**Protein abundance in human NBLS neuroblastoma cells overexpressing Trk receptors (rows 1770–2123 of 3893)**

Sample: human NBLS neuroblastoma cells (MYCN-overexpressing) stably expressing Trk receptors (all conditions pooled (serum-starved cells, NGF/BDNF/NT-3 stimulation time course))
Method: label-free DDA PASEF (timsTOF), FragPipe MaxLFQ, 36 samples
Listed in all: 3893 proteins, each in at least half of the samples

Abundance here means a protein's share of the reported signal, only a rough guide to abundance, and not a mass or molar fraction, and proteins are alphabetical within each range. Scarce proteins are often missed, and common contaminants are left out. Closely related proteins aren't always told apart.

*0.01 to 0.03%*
ATP-binding cassette sub-family D member 3 (ABCD3); BRISC complex subunit Abraxas 2 (ABRAXAS2); Acetyl-CoA acetyltransferase, mitochondrial (ACAT1); Peroxisomal acyl-coenzyme A oxidase 1 (ACOX1); Beta-centractin (ACTR1B); Afadin (AFDN); A-kinase anchor protein 17A (AKAP17A); A-kinase anchor protein 8-like (AKAP8L); Aldo-keto reductase family 1 member C1 (AKR1C1); RAC-gamma serine/threonine-protein kinase (AKT3); Aldehyde dehydrogenase family 16 member A1 (ALDH16A1); AP-1 complex subunit gamma-1 (AP1G1); AP-2 complex subunit alpha-2 (AP2A2); DCC-interacting protein 13-alpha (APPL1); Adenine phosphoribosyltransferase (APRT); RNA helicase aquarius (AQR); Rho guanine nucleotide exchange factor 1 (ARHGEF1); Rho guanine nucleotide exchange factor 2 (ARHGEF2); AT-rich interactive domain-containing protein 2 (ARID2); AT-rich interactive domain-containing protein 3A (ARID3A); Beta-arrestin-1 (ARRB1); Outer mitochondrial transmembrane helix translocase (ATAD1); Endoplasmic reticulum transmembrane helix translocase (ATP13A1).
Plasma membrane calcium-transporting ATPase 4 (ATP2B4); Transcriptional regulator ATRX (ATRX); Lipid droplet-regulating VLDL assembly factor AUP1 (AUP1); BRISC and BRCA1-A complex member 1 (BABAM1); Bromodomain adjacent to zinc finger domain protein 1A (BAZ1A); Myc box-dependent-interacting protein 1 (BIN1); 18S rRNA (guanine-N(7))-methyltransferase (BUD23); Protein BUD31 homolog (BUD31); UPF0729 protein C18orf32 (C18orf32); UPF0598 protein C8orf82 (C8orf82); Voltage-dependent calcium channel subunit alpha-2/delta-2 (CACNA2D2); Histone-arginine methyltransferase CARM1 (CARM1); Calpastatin (CAST); Catalase (CAT); Coiled-coil domain-containing protein 137 (CCDC137); Coiled-coil domain-containing protein 9 (CCDC9); Cyclin-T1 (CCNT1); CD59 glycoprotein (CD59); Cadherin-2 (CDH2); Cyclin-dependent kinase 11A (CDK11A); Cyclin-dependent kinase 9 (CDK9); Centrin-2 (CETN2); Coiled-coil-helix-coiled-coil-helix domain-containing protein 5 (CHCHD5).
Chromodomain-helicase-DNA-binding protein 2 (CHD2); Chromodomain-helicase-DNA-binding protein 8 (CHD8); Charged multivesicular body protein 4b (CHMP4B); Charged multivesicular body protein 7 (CHMP7); Calcineurin B homologous protein 1 (CHP1); CDGSH iron-sulfur domain-containing protein 1 (CISD1); Calmegin (CLGN); Chloride intracellular channel protein 1 (CLIC1); N-acylneuraminate cytidylyltransferase (CMAS); Procollagen galactosyltransferase 1 (COLGALT1); COP9 signalosome complex subunit 5 (COPS5); Coatomer subunit zeta-1 (COPZ1); Atypical kinase COQ8A, mitochondrial (COQ8A); Coronin-7 (CORO7); Heme A synthase COX15 (COX15); Oxygen-dependent coproporphyrinogen-III oxidase, mitochondrial (CPOX); Carnitine O-palmitoyltransferase 2, mitochondrial (CPT2); Protein disulfide isomerase CRELD1 (CRELD1); Tyrosine-protein kinase CSK (CSK); Casein kinase II subunit alpha' (CSNK2A2); Cystatin-C (CST3); C-terminal-binding protein 1 (CTBP1); C-terminal-binding protein 2 (CTBP2).
CTD small phosphatase-like protein 2 (CTDSPL2); mRNA-decapping enzyme 1A (DCP1A); Deoxycytidylate deaminase (DCTD); Dynactin subunit 4 (DCTN4); Probable ATP-dependent RNA helicase DDX56 (DDX56); DnaJ homolog subfamily A member 3, mitochondrial (DNAJA3); Zinc finger protein ubi-d4 (DPF2); Dipeptidyl peptidase 2 (DPP7); Protein dpy-30 homolog (DPY30); Elongation factor-like GTPase 1 (EFL1); Interferon-induced, double-stranded RNA-activated protein kinase (EIF2AK2); Eukaryotic initiation factor 4A-II (EIF4A2); ELAV-like protein 2 (ELAVL2); Very long chain fatty acid elongase 5 (ELOVL5); ER membrane protein complex subunit 8 (EMC8); EPM2A-interacting protein 1 (EPM2AIP1); ELKS/Rab6-interacting/CAST family member 1 (ERC1); Splicing factor ESS-2 homolog (ESS2); Extended synaptotagmin-1 (ESYT1); Electron transfer flavoprotein subunit beta (ETFB); Persulfide dioxygenase ETHE1, mitochondrial (ETHE1); Exocyst complex component 1 (EXOC1); Exocyst complex component 4 (EXOC4).
Exosome complex component RRP41 (EXOSC4); Exosome complex component RRP42 (EXOSC7); Exosome complex component RRP45 (EXOSC9); Protein FAM107B (FAM107B); Protein FAM162A (FAM162A); Fanconi anemia group I protein (FANCI); Protocadherin Fat 1 (FAT1); Peptidyl-prolyl cis-trans isomerase FKBP9 (FKBP9); Forkhead box protein K2 (FOXK2); RNA-binding protein FXR2 (FXR2); H/ACA ribonucleoprotein complex subunit 1 (GAR1); 1,4-alpha-glucan-branching enzyme (GBE1); Ganglioside-induced differentiation-associated protein 1-like 1 (GDAP1L1); Gem-associated protein 5 (GEMIN5); Elongation factor G, mitochondrial (GFM1); Glutamine--fructose-6-phosphate aminotransferase [isomerizing] 1 (GFPT1); Gamma-glutamyl hydrolase (GGH); GRB10-interacting GYF protein 2 (GIGYF2); Guanine nucleotide-binding protein subunit alpha-11 (GNA11); Nucleolar GTP-binding protein 2 (GNL2); Golgi reassembly-stacking protein 2 (GORASP2); Golgi SNAP receptor complex member 1 (GOSR1); Glycerol-3-phosphate dehydrogenase, mitochondrial (GPD2).
G-patch domain and KOW motifs-containing protein (GPKOW); COP9 signalosome complex subunit 1 (GPS1); Growth factor receptor-bound protein 2 (GRB2); G-rich sequence factor 1 (GRSF1); Glutamate-rich WD repeat-containing protein 1 (GRWD1); Guanylate kinase (GUK1); Histone H3.3 (H3-3A); Holocytochrome c-type synthase (HCCS); Histone deacetylase 1 (HDAC1); Haloacid dehalogenase-like hydrolase domain-containing 5 (HDHD5); Beta-hexosaminidase subunit beta (HEXB); Hexokinase-2 (HK2); High mobility group nucleosome-binding domain-containing protein 3 (HMGN3); Very-long-chain 3-oxoacyl-CoA reductase (HSD17B12); 3-keto-steroid reductase/17-beta-hydroxysteroid dehydrogenase 7 (HSD17B7); Hydroxysteroid dehydrogenase-like protein 2 (HSDL2); Isocitrate dehydrogenase [NAD] subunit alpha, mitochondrial (IDH3A); Insulin-like growth factor 2 mRNA-binding protein 3 (IGF2BP3); Insulin-like growth factor-binding protein-like 1 (IGFBPL1); Probable E3 ubiquitin-protein ligase IRF2BPL (IRF2BPL); Insulin gene enhancer protein ISL-1 (ISL1); E3 ubiquitin-protein ligase KCMF1 (KCMF1); Lysine-specific demethylase 5B (KDM5B).
3-ketodihydrosphingosine reductase (KDSR); Kinesin-like protein KIF1A (KIF1A); Lysine-rich nucleolar protein 1 (KNOP1); Ragulator complex protein LAMTOR1 (LAMTOR1); DNA ligase 1 (LIG1); LIM domain-containing protein 2 (LIMD2); LIX1-like protein (LIX1L); Large subunit GTPase 1 homolog (LSG1); E3 ubiquitin-protein ligase listerin (LTN1); Acyl-protein thioesterase 1 (LYPLA1); Cation-dependent mannose-6-phosphate receptor (M6PR); ADP-ribose glycohydrolase MACROD1 (MACROD1); Dual specificity mitogen-activated protein kinase kinase 2 (MAP2K2); Dual specificity mitogen-activated protein kinase kinase 6 (MAP2K6); MAP/microtubule affinity-regulating kinase 3 (MARK3); Mitochondrial antiviral-signaling protein (MAVS); Methyl-CpG-binding domain protein 3 (MBD3); Midasin (MDN1); N(6)-adenosine-methyltransferase catalytic subunit METTL3 (METTL3); RNA-binding protein MEX3A (MEX3A); Mitochondrial intermediate peptidase (MIPEP); Malectin (MLEC); Multiple myeloma tumor-associated protein 2 (MMTAG2).
Mannosyl-oligosaccharide glucosidase (MOGS); Large ribosomal subunit protein uL1m (MRPL1); Large ribosomal subunit protein uL16m (MRPL16); Large ribosomal subunit protein uL4m (MRPL4); Small ribosomal subunit protein mS27 (MRPS27); RNA-binding protein Musashi homolog 1 (MSI1); Cytochrome c oxidase subunit 3 (MT-CO3); NADH-ubiquinone oxidoreductase chain 5 (MT-ND5); Monofunctional C1-tetrahydrofolate synthase, mitochondrial (MTHFD1L); Metaxin-1 (MTX1); Unconventional myosin-VI (MYO6); N-alpha-acetyltransferase 25, NatB auxiliary subunit (NAA25); NEDD8-activating enzyme E1 regulatory subunit (NAE1); Nicotinamide phosphoribosyltransferase (NAMPT); Condensin complex subunit 3 (NCAPG); Nuclear cap-binding protein subunit 2 (NCBP2); Nck-associated protein 1 (NCKAP1); NADH dehydrogenase [ubiquinone] 1 alpha subcomplex subunit 6 (NDUFA6); NADH dehydrogenase [ubiquinone] 1 alpha subcomplex subunit 9, mitochondrial (NDUFA9); NADH dehydrogenase [ubiquinone] 1 alpha subcomplex assembly factor 2 (NDUFAF2); NADH dehydrogenase [ubiquinone] 1 alpha subcomplex assembly factor 3 (NDUFAF3); NADH dehydrogenase [ubiquinone] iron-sulfur protein 4, mitochondrial (NDUFS4); Serine/threonine-protein kinase Nek9 (NEK9).
Negative elongation factor C/D (NELFCD); 60S ribosomal export protein NMD3 (NMD3); Glycylpeptide N-tetradecanoyltransferase 1 (NMT1); BOS complex subunit NOMO1 (NOMO1); Ribosome biogenesis protein NOP53 (NOP53); Nucleoplasmin-3 (NPM3); Neuroplastin (NPTN); Nucleobindin-2 (NUCB2); Nuclear pore complex protein Nup133 (NUP133); Nuclear pore complex protein Nup160 (NUP160); Nucleoporin NUP188 (NUP188); Nuclear RNA export factor 1 (NXF1); Protein odr-4 homolog (ODR4); Dynamin-like GTPase OPA1, mitochondrial (OPA1); Oxysterol-binding protein-related protein 8 (OSBPL8); Protein PALS2 (PALS2); Peptidyl-glycine alpha-amidating monooxygenase (PAM); Pyruvate carboxylase, mitochondrial (PC); Pterin-4-alpha-carbinolamine dehydratase (PCBD1); Phosphoenolpyruvate carboxykinase [GTP], mitochondrial (PCK2); Proliferating cell nuclear antigen (PCNA); Prenylcysteine oxidase 1 (PCYOX1); Ethanolamine-phosphate cytidylyltransferase (PCYT2).
28 kDa heat- and acid-stable phosphoprotein (PDAP1); PDZ and LIM domain protein 3 (PDLIM3); Pyridoxal kinase (PDXK); Phosphoglycerate mutase 2 (PGAM2); Phosphopentomutase (PGM2); Phosphatidylinositol-binding clathrin assembly protein (PICALM); Phosphatidylinositol 5-phosphate 4-kinase type-2 gamma (PIP4K2C); Phosphatidylinositol transfer protein alpha isoform (PITPNA); Phosphomevalonate kinase (PMVK); Protein O-glucosyltransferase 1 (POGLUT1); Pogo transposable element with ZNF domain (POGZ); Polymerase delta-interacting protein 2 (POLDIP2); Polymerase delta-interacting protein 3 (POLDIP3); DNA-directed RNA polymerase I subunit RPA1 (POLR1A); DNA-directed RNA polymerase I subunit RPA2 (POLR1B); DNA-directed RNA polymerases I and III subunit RPAC2 (POLR1D); DNA-directed RNA polymerase I subunit RPA49 (POLR1E); DNA-directed RNA polymerase II subunit RPB1 (POLR2A); DNA-directed RNA polymerases I, II, and III subunit RPABC1 (POLR2E); DNA-directed RNA polymerases I, II, and III subunit RPABC3 (POLR2H); Ribonucleases P/MRP protein subunit POP1 (POP1); Suppressor of SWI4 1 homolog (PPAN); Serine/threonine-protein phosphatase 1 regulatory subunit 10 (PPP1R10).
Nuclear inhibitor of protein phosphatase 1 (PPP1R8); Serine/threonine-protein phosphatase 6 catalytic subunit (PPP6C); Palmitoyl-protein thioesterase 1 (PPT1); 5'-AMP-activated protein kinase catalytic subunit alpha-1 (PRKAA1); cAMP-dependent protein kinase catalytic subunit alpha (PRKACA); Pre-mRNA-splicing factor 38B (PRPF38B); Ribose-phosphate pyrophosphokinase 2 (PRPS2); Peroxiredoxin-like 2A (PRXL2A); Phosphoserine aminotransferase (PSAT1); 26S proteasome non-ATPase regulatory subunit 8 (PSMD8); Proteasome inhibitor PI31 subunit (PSMF1); Prostaglandin E synthase 2 (PTGES2); Inactive tyrosine-protein kinase 7 (PTK7); Tyrosine-protein phosphatase non-receptor type 23 (PTPN23); Periodic tryptophan protein 2 homolog (PWP2); Rab3 GTPase-activating protein catalytic subunit (RAB3GAP1); Rab3 GTPase-activating protein non-catalytic subunit (RAB3GAP2); Rab GTPase-binding effector protein 2 (RABEP2); Ras-related protein Rap-1b (RAP1B); RNA-binding protein 12B (RBM12B); RNA-binding protein 15 (RBM15); RNA binding motif protein, X-linked-like-1 (RBMXL1); Retinol dehydrogenase 11 (RDH11).
ATP-dependent DNA helicase Q1 (RECQL); Receptor expression-enhancing protein 6 (REEP6); Protein RER1 (RER1); Raftlin (RFTN1); Mitochondrial Rho GTPase 2 (RHOT2); Ribosomal oxygenase 1 (RIOX1); Regulator of microtubule dynamics protein 2 (RMDN2); Rho-associated protein kinase 1 (ROCK1); Rabphilin-3A (RPH3A); Large ribosomal subunit protein eL29 (RPL29); Large ribosomal subunit protein eL37 (RPL37); Ribosomal protein uL30-like (RPL7L1); Ribosomal protein eS27-like (RPS27L); Ribosomal RNA processing protein 1 homolog A (RRP1); Reticulon-1 (RTN1); Sacsin (SACS); Serine--tRNA ligase, cytoplasmic (SARS1); Serine--tRNA ligase, mitochondrial (SARS2); SR-related and CTD-associated factor 4 (SCAF4); 45 kDa calcium-binding protein (SDF4); Protein SEC13 homolog (SEC13); Protein transport protein Sec24C (SEC24C); Sentrin-specific protease 1 (SENP1).
SERPINE1 mRNA-binding protein 1 (SERBP1); Seizure 6-like protein (SEZ6L); Splicing factor, suppressor of white-apricot homolog (SFSWAP); Sideroflexin-3 (SFXN3); Sodium/bile acid cotransporter 4 (SLC10A4); Neutral amino acid transporter B(0) (SLC1A5); Sodium bicarbonate cotransporter 3 (SLC4A7); SWI/SNF-related matrix-associated actin-dependent regulator of chromatin subfamily D member 1 (SMARCD1); Nonsense-mediated mRNA decay factor SMG8 (SMG8); U4/U6.U5 small nuclear ribonucleoprotein 27 kDa protein (SNRNP27); Sorting nexin-12 (SNX12); Sorting nexin-5 (SNX5); Transcription factor Sp1 (SP1); C-Jun-amino-terminal kinase-interacting protein 4 (SPAG9); Serine palmitoyltransferase 1 (SPTLC1); SLIT-ROBO Rho GTPase-activating protein 2 (SRGAP2); Signal recognition particle subunit SRP54 (SRP54); SRSF protein kinase 1 (SRPK1); Calcium-responsive transactivator (SS18L1); Translocon-associated protein subunit delta (SSR4); Cohesin subunit SA-2 (STAG2); Double-stranded RNA-binding protein Staufen homolog 1 (STAU1); Spermatid perinuclear RNA-binding protein (STRBP).
E3 ubiquitin-protein ligase CHIP (STUB1); Activated RNA polymerase II transcriptional coactivator p15 (SUB1); Succinate--CoA ligase [ADP/GDP-forming] subunit alpha, mitochondrial (SUCLG1); Sulfotransferase 1A3 (SULT1A3); SUN domain-containing protein 1 (SUN1); Supervillin (SVIL); Synapse-associated protein 1 (SYAP1); Synemin (SYNM); Translational activator of cytochrome c oxidase 1 (TACO1); Tubulin-specific chaperone E (TBCE); F-box-like/WD repeat-containing protein TBL1XR1 (TBL1XR1); Transcription factor 4 (TCF4); Alpha-globin transcription factor CP2 (TFCP2); Tuftelin-interacting protein 11 (TFIP11); Talin-2 (TLN2); Transmembrane 9 superfamily member 4 (TM9SF4); Transmembrane protein 201 (TMEM201); Transmembrane protein 41B (TMEM41B); Transmembrane protein 43 (TMEM43); Mitochondrial import receptor subunit TOM40 homolog (TOMM40); DNA topoisomerase 2-alpha (TOP2A); Trafficking protein particle complex subunit 3 (TRAPPC3); TP53-regulated inhibitor of apoptosis 1 (TRIAP1).
CCA tRNA nucleotidyltransferase 1, mitochondrial (TRNT1); Tubulin beta-2A chain (TUBB2A); Tubulin beta-4B chain (TUBB4B); Gamma-taxilin (TXLNG); Ubiquitin-conjugating enzyme E2 Q1 (UBE2Q1); Ubiquitin-like protein 4A (UBL4A); UTP--glucose-1-phosphate uridylyltransferase (UGP2); Protein unc-45 homolog A (UNC45A); Cytochrome b-c1 complex subunit Rieske, mitochondrial (UQCRFS1); Uroporphyrinogen decarboxylase (UROD); U3 small nucleolar RNA-associated protein 18 homolog (UTP18); Vacuolar protein sorting-associated protein 26A (VPS26A); Vacuolar protein sorting-associated protein 28 homolog (VPS28); VPS35 endosomal protein-sorting factor-like (VPS35L); Vacuolar protein-sorting-associated protein 36 (VPS36); Vacuolar protein sorting-associated protein 45 (VPS45); Vacuolar protein sorting-associated protein 4A (VPS4A); Vacuolar protein sorting-associated protein 72 homolog (VPS72); Vacuolar protein sorting-associated protein VTA1 homolog (VTA1); Actin-binding protein WASF1 (WASF1); pre-mRNA 3' end processing protein WDR33 (WDR33); WD repeat-containing protein 36 (WDR36); WD repeat-containing protein 48 (WDR48).
WD repeat-containing protein 89 (WDR89); Exportin-5 (XPO5); Exportin-7 (XPO7); Tyrosine--tRNA ligase, mitochondrial (YARS2); YTH domain-containing family protein 1 (YTHDF1); Zinc finger CCCH domain-containing protein 4 (ZC3H4); Zinc finger MYM-type protein 2 (ZMYM2); MYND-type zinc finger-containing chromatin reader ZMYND8 (ZMYND8); Zinc finger protein 462 (ZNF462).